Skeletal muscle proteome of wild-type mice [1-279 of 839]

Skeletal muscle was collected from wild-type male mice as a non-brain comparison tissue in a study of creatine transporter (Slc6a8) deficiency, a cause of intellectual disability in which creatine cannot enter the brain. Muscle relies heavily on creatine kinase to buffer ATP, which makes it a natural reference. Proteins were measured by spectral counting, which counts the fragmentation spectra matched to each protein; long proteins yield more peptides and tend to score higher.

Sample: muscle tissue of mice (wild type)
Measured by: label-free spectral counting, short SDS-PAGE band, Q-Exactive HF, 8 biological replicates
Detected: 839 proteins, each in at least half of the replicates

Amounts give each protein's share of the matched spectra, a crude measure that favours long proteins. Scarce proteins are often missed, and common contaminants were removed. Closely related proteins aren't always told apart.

1. Myh4 — 24%
2. Ttn — 12%
3. Atp2a1 — 3.4%
4. Ckm — 3.4%
5. Acta1 — 2.8%
6. Pygm — 2.2%
7. Neb — 2%
8. Myh1 — 1.8%
9. Mybpc2 — 1.8%
10. Aldoa — 1.4%
11. Eno3 — 1.3%
12. Gapdh — 1.3%
13. Myom2 — 1.2%
14. Ryr1 — 1.2%
15. Alb — 1%
16. Pkm — 0.97%
17. Myom1 — 0.9%
18. Tpm1 — 0.88%
19. Mybpc1 — 0.67%
20. Myh2 — 0.6%
21. Atp5f1a — 0.6%
22. Pgk1 — 0.59%
23. Atp5f1b — 0.59%
24. Slc25a4 — 0.58%
25. Pfkm — 0.57%
26. Obscn — 0.56%
27. Pgm1 — 0.54%
28. Myl11 — 0.54%
29. Myl1 — 0.54%
30. Actn3 — 0.53%
31. Aco2 — 0.52%
32. Ldha — 0.5%
33. Agl — 0.5%
34. Tnnt3 — 0.41%
35. Gpi — 0.41%
36. Pgam2 — 0.41%
37. Ckmt2 — 0.37%
38. Tpi1 — 0.34%
39. Hspa8 — 0.34%
40. Ogdh — 0.33%
41. Mdh2 — 0.32%
42. Eef2 — 0.32%
43. Tf — 0.32%
44. Anxa6 — 0.31%
45. Ampd1 — 0.31%
46. Myh7 — 0.3%
47. Srl — 0.3%
48. Ca3 — 0.29%
49. Plec — 0.27%
50. Tnni2 — 0.27%
51. Tpm2 — 0.25%
52. Hsp90ab1 — 0.25%
53. Ak1 — 0.25%
54. Gpd1 — 0.24%
55. Vdac1 — 0.23%
56. Casq1 — 0.22%
57. Hadha — 0.22%
58. Atp1a2 — 0.22%
59. Ldb3 — 0.2%
60. Vcp — 0.2%
61. Slc25a12 — 0.2%
62. Mybph — 0.2%
63. Eef1a2 — 0.2%
64. Sdha — 0.2%
65. Ndufs1 — 0.19%
66. Cs — 0.19%
67. Got2 — 0.18%
68. Flnc — 0.18%
69. Uqcrc2 — 0.18%
70. Got1 — 0.17%
71. Pvalb — 0.17%
72. Eno1 — 0.17%
73. Mb — 0.17%
74. Adss1 — 0.16%
75. Tubb4b — 0.16%
76. Hbb-bs — 0.16%
77. Gpd2 — 0.16%
78. Fhl1 — 0.16%
79. Pdha1 — 0.15%
80. Acsl1 — 0.15%
81. Idh3a — 0.15%
82. Ugp2 — 0.15%
83. Uqcrc1 — 0.15%
84. Park7 — 0.15%
85. Naca — 0.14%
86. Smyd1 — 0.14%
87. Immt — 0.14%
88. Dld — 0.14%
89. Hspd1 — 0.14%
90. Cpt1b — 0.14%
91. Acadvl — 0.13%
92. Ahnak — 0.13%
93. Phkb — 0.13%
94. Akr1b1 — 0.12%
95. Tuba4a — 0.12%
96. Mdh1 — 0.12%
97. Myot — 0.12%
98. Dlat — 0.11%
99. Trim72 — 0.11%
100. Sucla2 — 0.11%
101. Hk2 — 0.11%
102. Eprs1 — 0.11%
103. Hspa9 — 0.11%
104. Gys1 — 0.11%
105. Slc25a3 — 0.1%
106. Ndufv1 — 0.1%, detected in 7 of 8
107. Fh — 0.1%
108. Cyc1 — 0.1%
109. Suclg1 — 0.098%
110. Pdhb — 0.097%
111. Phka1 — 0.096%
112. Acadl — 0.094%
113. Cacna1s — 0.094%
114. Idh2 — 0.094%
115. Bin1 — 0.093%
116. Uba1 — 0.091%
117. Hba-a1 — 0.088%
118. Trdn — 0.086%
119. Atp5po — 0.084%
120. Etfa — 0.082%
121. Rdx — 0.081%
122. Hadhb — 0.079%
123. Eef1g — 0.078%
124. Tnnc2 — 0.077%
125. Hspa5 — 0.076%
126. Etfb — 0.075%
127. Acaa2 — 0.074%
128. Cycs — 0.074%
129. Actn2 — 0.074%
130. Speg — 0.073%
131. Cacna2d1 — 0.073%
132. Ndrg2 — 0.072%
133. Idh3b — 0.071%
134. Lmna — 0.07%
135. Dync1h1 — 0.067%
136. Klhl41 — 0.067%
137. Ndufa9 — 0.067%
138. Idh3g — 0.066%
139. Dmd — 0.066%
140. Synpo2 — 0.066%
141. P4hb — 0.064%
142. Rps27a — 0.063%
143. Atp5pb — 0.062%
144. Acat1 — 0.061%
145. Mylk2 — 0.059%
146. Vdac2 — 0.058%
147. Cox4i1 — 0.057%, detected in 7 of 8
148. Jph2 — 0.057%
149. Serpina1b — 0.057%
150. Rtn2 — 0.057%
151. Dlst — 0.057%
152. Crat — 0.056%
153. Cltc — 0.056%
154. Atp5f1c — 0.056%
155. Ndufs2 — 0.056%, detected in 7 of 8
156. Nme2 — 0.055%
157. Sdhb — 0.054%
158. Acta2 — 0.054%
159. Ndufa10 — 0.053%
160. Nipsnap2 — 0.053%
161. Atp5pd — 0.053%
162. Adsl — 0.052%
163. Prdx1 — 0.052%
164. Ywhag — 0.052%
165. Gstm1 — 0.052%
166. Myh8 — 0.052%
167. Oxct1 — 0.051%
168. Hhatl — 0.051%
169. Cavin1 — 0.05%
170. Unc45b — 0.049%
171. Map4 — 0.048%
172. Vdac3 — 0.048%, detected in 7 of 8
173. Mtco2 — 0.047%
174. Pdlim3 — 0.046%
175. Hpx — 0.046%
176. Anxa2 — 0.046%
177. Cand2 — 0.046%
178. H4c1 — 0.046%
179. Apobec2 — 0.045%
180. Tufm — 0.044%
181. H2bc4 — 0.044%
182. Jph1 — 0.043%
183. Ndufs3 — 0.043%
184. Hadh — 0.043%
185. Serpina3k — 0.043%
186. Pbxip1 — 0.043%
187. Uqcrq — 0.042%
188. Ehd2 — 0.041%
189. Ywhae — 0.041%
190. Rpl4 — 0.04%
191. Pdia3 — 0.04%
192. Slc25a11 — 0.04%
193. Cox6c — 0.039%, detected in 7 of 8
194. Phkg1 — 0.039%
195. Eif4a2 — 0.038%
196. Myh11 — 0.037%
197. Coq8a — 0.037%
198. Hist2h2aa1 — 0.036%
199. Vcl — 0.036%
200. Pc — 0.035%
201. Npepps — 0.035%
202. Ppp2r1a — 0.035%
203. Gyg1 — 0.034%
204. Dcn — 0.034%
205. Ppp1r3a — 0.033%
206. Anxa11 — 0.033%
207. Hrc — 0.033%
208. Pdlim5 — 0.033%
209. Hspa4 — 0.033%
210. C3 — 0.033%
211. Fabp4 — 0.033%
212. Dars1 — 0.033%
213. Camk2a — 0.032%
214. Cfl2 — 0.032%
215. Fabp3 — 0.032%
216. Acadm — 0.032%
217. Myoz1 — 0.032%
218. Aldh2 — 0.032%, detected in 7 of 8
219. Aldh4a1 — 0.032%
220. Actb — 0.031%
221. Hspb1 — 0.031%
222. Capn1 — 0.03%
223. Lum — 0.03%
224. Cct2 — 0.03%
225. Dysf — 0.03%
226. Ndufa8 — 0.029%, detected in 7 of 8
227. Mpc2 — 0.029%
228. Ndufa12 — 0.029%, detected in 7 of 8
229. Cct3 — 0.029%
230. Pzp — 0.029%
231. Ppia — 0.029%
232. Lrpprc — 0.029%
233. Cox6b1 — 0.028%
234. Coq9 — 0.028%
235. Padi2 — 0.028%
236. Gdi2 — 0.028%
237. Mug1 — 0.028%
238. Ldhb — 0.028%
239. Myh13 — 0.028%
240. Cse1l — 0.028%
241. Apoa1 — 0.027%
242. Tmod4 — 0.027%
243. Cavin4 — 0.027%
244. Cacnb1 — 0.026%
245. Atp5mg — 0.026%
246. Tecr — 0.026%
247. Stac3 — 0.026%
248. Fga — 0.026%
249. Col6a3 — 0.025%
250. Gstp1 — 0.025%
251. Stip1 — 0.025%
252. Pdlim7 — 0.025%
253. Etfdh — 0.025%
254. Rpl7 — 0.025%
255. Eif4g1 — 0.025%
256. Cpt2 — 0.024%
257. Rps4x — 0.024%
258. Serpina1a — 0.024%
259. Ccdc158 — 0.024%
260. Rpsa — 0.024%
261. Atic — 0.024%
262. Ndufa6 — 0.023%, detected in 7 of 8
263. Sptb — 0.023%
264. Atp5mf — 0.023%
265. Wdr1 — 0.023%
266. Dnm1l — 0.022%
267. Cct4 — 0.022%
268. Ahsg — 0.022%
269. Gmpr — 0.022%
270. Des — 0.022%
271. Calr — 0.022%
272. Hnrnpk — 0.022%
273. Psmd2 — 0.022%
274. Glud1 — 0.021%
275. Cryab — 0.021%, detected in 7 of 8
276. Hsp90b1 — 0.021%
277. Serpinb6 — 0.021%
278. Anxa5 — 0.021%
279. Casq2 — 0.021%

The top of the list is dominated by fast-twitch myosin heavy chain Myh4, well above the slower isoforms Myh2 and Myh7, along with the SERCA1 calcium pump, muscle creatine kinase and glycolytic enzymes such as muscle glycogen phosphorylase, beta-enolase and phosphoglycerate mutase 2. Together these point to fast, glycolytic fibres. The very large sarcomeric proteins titin and nebulin rank high partly because spectral counting favours long proteins, and albumin and serotransferrin come from blood within the tissue. Values are each protein's share of all matched spectra in the sample, not absolute amounts.